# TG 22:4_36:1

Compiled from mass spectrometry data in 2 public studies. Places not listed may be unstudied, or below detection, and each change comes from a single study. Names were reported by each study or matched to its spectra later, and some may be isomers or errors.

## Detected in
- liver (Mus musculus)  1 study
- liver tumor (Mus musculus)  1 study

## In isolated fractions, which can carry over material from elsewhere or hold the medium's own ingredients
- SH-SY5Y cells, endolysosomes (Homo sapiens)  1 study

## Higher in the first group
- high fat diet vs control diet, both PBS injected, in liver of adult male C57BL/6N mice: 10-fold (n=4)
- tumor vs adjacent liver, high fat diet with diethylnitrosamine, in hepatocellular carcinoma tumor tissue of adult male C57BL/6N mice vs liver of adult male C57BL/6N mice: 3.5-fold (n=4)